## Ubiquitin carboxyl-terminal hydrolase 14 (ubp14) in Schizosaccharomyces pombe [Q11119]

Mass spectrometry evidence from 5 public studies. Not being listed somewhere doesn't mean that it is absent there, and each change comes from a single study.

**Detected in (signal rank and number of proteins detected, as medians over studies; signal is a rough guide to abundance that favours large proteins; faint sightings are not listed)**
- cultured cells: #1000 of 1800 (4 studies, 570 to 1400)

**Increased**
- phosphate-free medium for 8 h vs before starvation [Schizosaccharomyces pombe whole-cell lysates]: 1.5x
- phosphate-free medium for 12 h vs before starvation [Schizosaccharomyces pombe whole-cell lysates]: 1.6x
- phosphate-free medium for 24 h vs before starvation [Schizosaccharomyces pombe whole-cell lysates]: 1.8x

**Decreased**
- thiamine (3 h, slp1 repression) vs no thiamine (3 h) [fission yeast p41-nmt1:slp1 cells grown in EMM]: 1.6x (n=4)
- thiamine (4 h, slp1 repression) vs 0 h [fission yeast p41-nmt1:slp1 cells grown in EMM]: 1.6x (n=4)
- thiamine (5 h, slp1 repression) vs 0 h [fission yeast p41-nmt1:slp1 cells grown in EMM]: 1.6x (n=4)
- thiamine (6 h, slp1 repression) vs 0 h [fission yeast p41-nmt1:slp1 cells grown in EMM]: 1.8x (n=4)